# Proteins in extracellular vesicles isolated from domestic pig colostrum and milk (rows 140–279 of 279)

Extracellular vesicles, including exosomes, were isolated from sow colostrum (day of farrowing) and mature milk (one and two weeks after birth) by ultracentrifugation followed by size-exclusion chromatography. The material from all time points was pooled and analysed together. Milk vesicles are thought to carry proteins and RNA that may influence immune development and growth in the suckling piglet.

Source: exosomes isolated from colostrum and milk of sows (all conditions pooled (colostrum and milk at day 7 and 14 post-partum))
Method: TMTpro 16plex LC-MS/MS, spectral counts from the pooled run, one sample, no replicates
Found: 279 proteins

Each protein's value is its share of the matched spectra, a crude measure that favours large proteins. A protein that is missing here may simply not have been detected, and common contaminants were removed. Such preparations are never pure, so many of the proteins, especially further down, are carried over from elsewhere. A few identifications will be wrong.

| gene | accession | description | abundance (%) |
| --- | --- | --- | --- |
| TTYH3 | F1RI78 | Protein tweety homolog | 0.11 |
| ALS | Q1KS52 | Acid-labile subunit | 0.11 |
| SEMA7A | I3LC80 | Semaphorin 7A (John Milton Hagen blood group) | 0.1 |
| RRAS | F1RHW4 | RAS related | 0.1 |
| CLDN3 | A0A5G2QJG3 | Claudin | 0.1 |
| SLA-2 | A0A287AQG3 | Ig-like domain-containing protein | 0.1 |
| RAB3D | A0A287BLN4 | RAB3D, member RAS oncogene family | 0.1 |
| PPIA | P62936 | Peptidyl-prolyl cis-trans isomerase A | 0.1 |
| GSTP1 | P80031 | Glutathione S-transferase P | 0.1 |
| CHMP1A | I3LU89 | Uncharacterized protein | 0.1 |
| RDX | P26044 | Radixin | 0.1 |
| CNP | A0A287A9L8 | 2',3'-cyclic-nucleotide 3'-phosphodiesterase | 0.1 |
| ARRDC1 | A0A286ZJR9 | Arrestin domain containing 1 | 0.091 |
| RAB5C | A0A287BN36 | Uncharacterized protein | 0.091 |
| CRK | A0A287A2R9 | CRK proto-oncogene, adaptor protein | 0.091 |
| ATP6AP1 | K9IWA3 | ATPase H+ transporting accessory protein 1 | 0.091 |
| VAMP3 | A0A5G2R1F8 | V-SNARE coiled-coil homology domain-containing protein | 0.091 |
| CD9 | Q8WMQ3 | CD9 antigen | 0.091 |
| LOC100739719 | F1S1M4 | Tetraspanin | 0.091 |
| ITIH4 | A0A286ZN24 | Inter-alpha-trypsin inhibitor heavy chain H4 | 0.091 |
| CD63 | F1SPK8 | Tetraspanin | 0.091 |
| PON1 | A0A287AWR7 | Paraoxonase 1 | 0.091 |
| A0A287AA42 | A0A287AA42 | Ig-like domain-containing protein | 0.091 |
| CD14 | A2SW51 | Monocyte differentiation antigen CD14 | 0.091 |
| VPS28 | K7GM88 | Vacuolar protein sorting-associated protein 28 homolog | 0.091 |
| JCHAIN | A0A287B5V2 | Joining chain of multimeric IgA and IgM | 0.08 |
| ST13 | A0A287B8B1 | ST13 Hsp70 interacting protein | 0.08 |
| GPRC5A | A0A287BNF5 | G protein-coupled receptor class C group 5 member A | 0.08 |
| ANXA4 | P08132 | Annexin A4 | 0.08 |
| TM4SF1 | A0A287BGK0 | Transmembrane 4 L six family member 1 | 0.08 |
| try | C6L245 | Putative trypsinogen | 0.08 |
| TINAGL1 | A0A287ANT6 | Tubulointerstitial nephritis antigen like 1 | 0.08 |
| PAPLN | F1S3J7 | Papilin, proteoglycan like sulfated glycoprotein | 0.08 |
| HSPA5 | A0A287BIL8 | Endoplasmic reticulum chaperone BiP | 0.08 |
| GPI | P08059 | Glucose-6-phosphate isomerase | 0.08 |
| SOD3 | I3LUD1 | Superoxide dismutase | 0.08 |
| AEBP1 | A0A286ZZM9 | AE binding protein 1 | 0.068 |
| CD55 | A0A287A7C7 | Uncharacterized protein | 0.068 |
| CAB39 | F1SMX5 | Calcium-binding protein 39 | 0.068 |
| FLOT2 | A0A287ALN0 | Flotillin | 0.068 |
| RAB5A | Q06AU6 | Ras-related protein Rab-5A | 0.068 |
| VPS4A | A0A5G2RG39 | Uncharacterized protein | 0.068 |
| HEXA | A0A287A7V3 | Beta-hexosaminidase | 0.068 |
| TMBIM1 | A0A5G2R7N2 | Uncharacterized protein | 0.068 |
| A0A5G2Q7F8 | A0A5G2Q7F8 | Ig-like domain-containing protein | 0.068 |
| RHOF | A0A5G2RFD1 | Ras homolog family member F, filopodia associated | 0.068 |
| A0A5S6G633 | A0A5S6G633 | Alpha-S1-casein | 0.068 |
| SRM | I3LPB8 | Spermidine synthase | 0.068 |
| RAB10 | F2Z5F2 | Uncharacterized protein | 0.068 |
| GAPDH | P00355 | Glyceraldehyde-3-phosphate dehydrogenase | 0.068 |
| SPON2 | A0A481AED0 | Spondin-2 | 0.068 |
| MDH1 | P11708 | Malate dehydrogenase, cytoplasmic | 0.068 |
| PFN1 | A0A5G2R9A9 | Profilin | 0.068 |
| UBC/UBA52 | P0CG68 | Polyubiquitin-C | 0.068 |
| PPIB | A0A286ZKG9 | Peptidyl-prolyl cis-trans isomerase | 0.057 |
| A0A075B7I6 | A0A075B7I6 | Ig-like domain-containing protein | 0.057 |
| CYSTM1 | A0A287AUM3 | CYSTM domain-containing protein | 0.057 |
| TTR | P50390 | Transthyretin | 0.057 |
| PGAM1 | A0A287AJQ2 | Phosphoglycerate mutase | 0.057 |
| A0A286ZJL9 | A0A286ZJL9 | Ig-like domain-containing protein | 0.057 |
| A0A075B7I5 | A0A075B7I5 | Ig-like domain-containing protein | 0.057 |
| HSPA6 | Q04967 | Heat shock 70 kDa protein 6 | 0.057 |
| RAB27B | A0A286ZTH5 | RAB27B, member RAS oncogene family | 0.057 |
| SERPINA3-2 | A0A287B9R5 | SERPIN domain-containing protein | 0.057 |
| FGL2 | F6Q194 | Fibroleukin | 0.057 |
| GALM | Q9GKX6 | Galactose mutarotase | 0.057 |
| COL18A1 | A0A286ZIL9 | Collagen type XVIII alpha 1 chain | 0.057 |
| LBP | I3L5U6 | Uncharacterized protein | 0.057 |
| ARHGAP18 | F1S2Z5 | Rho GTPase activating protein 18 | 0.057 |
| NME2 | Q2EN76 | Nucleoside diphosphate kinase B | 0.057 |
| SOD1 | P04178 | Superoxide dismutase [Cu-Zn] | 0.057 |
| PLOD1 | A0A480M584 | Procollagen-lysine,2-oxoglutarate 5-dioxygenase 1 | 0.057 |
| MRAS | A0A5G2QJB5 | Muscle RAS oncogene homolog | 0.057 |
| GNAS | P29797 | Guanine nucleotide-binding protein G(s) subunit alpha | 0.057 |
| CIDEA | I3LED4 | CIDE-N domain-containing protein | 0.057 |
| ACLY | F1S0N2 | ATP-citrate synthase | 0.057 |
| CHMP4B | F1S4Z2 | Charged multivesicular body protein 4B | 0.057 |
| CHMP5 | F1SE87 | Uncharacterized protein | 0.057 |
| PDXK | O46560 | Pyridoxal kinase | 0.057 |
| OS9 | A0A287A8P0 | OS9 endoplasmic reticulum lectin | 0.045 |
| SERINC2 | A0A480TQ97 | Serine incorporator 2 | 0.045 |
| RAB1B | Q06AU7 | Ras-related protein Rab-1B | 0.045 |
| YWHAB | A0A287BPX7 | Tyrosine 3-monooxygenase/tryptophan 5-monooxygenase activation protein beta | 0.045 |
| RAC2 | A0A5G2R1K1 | Rac family small GTPase 2 | 0.045 |
| AK1 | P00571 | Adenylate kinase isoenzyme 1 | 0.045 |
| ALDOA | A0A286ZYX8 | Fructose-bisphosphate aldolase | 0.045 |
| A0A287A7S8 | A0A287A7S8 | Ig-like domain-containing protein | 0.045 |
| TMEM171 | F1S380 | Transmembrane protein 171 | 0.045 |
| CD209 | B3FVQ2 | CD209 | 0.045 |
| SERINC5 | A0A5G2QPJ6 | Serine incorporator 5 | 0.045 |
| PARK7 | Q0R678 | DJ-1_PfpI domain-containing protein | 0.045 |
| VPS25 | A0A287AAM6 | Vacuolar protein sorting 25 homolog | 0.045 |
| SLC3A2 | A0A5G2RCQ0 | Solute carrier family 3 member 2 | 0.045 |
| IDI1 | I3LDY2 | Isopentenyl-diphosphate delta isomerase 1 | 0.045 |
| LDHB | P00336 | L-lactate dehydrogenase B chain | 0.045 |
| NAPA | A0A5G2QNT7 | NSF attachment protein alpha | 0.045 |
| PEBP1 | F1RKG8 | Uncharacterized protein | 0.045 |
| MATN4 | F1SDQ7 | Matrilin 4 | 0.045 |
| EHD4 | I3LDA5 | EH domain containing 4 | 0.045 |
| PRSS8 | A0A286ZNI7 | Serine protease 8 | 0.045 |
| SCARB1 | Q8SQC1 | Scavenger receptor class B member 1 | 0.045 |
| DDR1 | A0A5K1VSC2 | Tyrosine-protein kinase receptor | 0.045 |
| DAG1 | Q29243 | Dystroglycan 1 | 0.045 |
| YKT6 | A0A287A140 | Uncharacterized protein | 0.045 |
| CD109 | A0A5G2Q991 | CD109 molecule | 0.045 |
| PGLYRP2 | Q866Y3 | N-acetylmuramoyl-L-alanine amidase | 0.045 |
| EEF2 | I3LII3 | Eukaryotic translation elongation factor 2 | 0.045 |
| FGFBP1 | F1S5E1 | Fibroblast growth factor-binding protein 1 | 0.034 |
| CLIC4 | A0A287ADH9 | Chloride intracellular channel protein | 0.034 |
| TMPRSS2 | I3LBF8 | Transmembrane serine protease 2 | 0.034 |
| CAPZB | A0PFK7 | F-actin-capping protein subunit beta | 0.034 |
| OLFML3 | H6UWK6 | Olfactomedin like 3 | 0.034 |
| PTGFRN | F1SAY0 | Prostaglandin F2 receptor inhibitor | 0.034 |
| A0A5G2QZC6 | A0A5G2QZC6 | UBIQUITIN_CONJUGAT_2 domain-containing protein | 0.034 |
| PGD | A0A5G2QR34 | 6-phosphogluconate dehydrogenase, decarboxylating | 0.034 |
| LY6H | A0A287BFQ5 | Lymphocyte antigen 6 family member H | 0.034 |
| PDCD10 | A0A480LEG9 | Programmed cell death 10 | 0.034 |
| FUCA1 | I3LNS9 | Alpha-L-fucosidase | 0.034 |
| RAB14 | Q52NJ6 | Ras-related protein Rab-14 | 0.034 |
| C1QA | Q69DL0 | Complement C1q subcomponent subunit A | 0.034 |
| RHOG | A0A287B510 | Uncharacterized protein | 0.034 |
| GPC1 | A0A287ATH4 | Glypican 1 | 0.034 |
| SELENBP1 | A0A286ZRR3 | Selenium binding protein 1 | 0.034 |
| TXN | P82460 | Thioredoxin | 0.034 |
| FCGR2B | A0A0B4J2K0 | Uncharacterized protein | 0.034 |
| TF | P09571 | Serotransferrin | 0.034 |
| RAB8B | A0A286ZUS1 | RAB8B, member RAS oncogene family | 0.034 |
| RALB | I3LV17 | RAS like proto-oncogene B | 0.034 |
| COL4A2 | A0A5G2REY7 | Collagen type IV alpha 2 chain | 0.034 |
| PTPRF | A0A286ZIH1 | Protein tyrosine phosphatase receptor type F | 0.034 |
| NCSTN | A0A286ZSI3 | Nicastrin | 0.034 |
| TNC | A0A286ZR70 | Tenascin | 0.034 |
| TMEM19 | A0A287A4W6 | Ras-related protein Rab-21 | 0.034 |
| MOB1B | A0A287AEC1 | MOB kinase activator 1B | 0.034 |
| PTPRJ | A0A287B2T2 | Protein tyrosine phosphatase receptor type J | 0.034 |
| C9 | A0A287BH90 | MACPF domain-containing protein | 0.034 |
| TPI1 | Q29371 | Triosephosphate isomerase | 0.034 |
| P3H4 | F1S0L4 | Prolyl 3-hydroxylase family member 4 (non-enzymatic) | 0.034 |
| TACSTD1 | Q75QW1 | Epithelial cell adhesion molecule | 0.034 |
| ALDH9A1 | Q29228 | 4-trimethylaminobutyraldehyde dehydrogenase | 0.034 |